# A0A5F4CVK3 – PNP_UDP_1 domain-containing protein, Canis lupus

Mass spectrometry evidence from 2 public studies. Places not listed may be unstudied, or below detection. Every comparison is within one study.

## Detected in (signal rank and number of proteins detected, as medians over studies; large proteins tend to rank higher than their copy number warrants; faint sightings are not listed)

- mammary tumor — #1100 of 2000 (1 study)

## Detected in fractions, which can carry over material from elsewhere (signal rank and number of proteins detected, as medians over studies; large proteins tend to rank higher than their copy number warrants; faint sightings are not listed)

- distal colon, mucus — #800 of 3600 (1 study)
- duodenum, mucus — #830 of 3300 (1 study)
- jejunum, mucus — #860 of 3500 (1 study)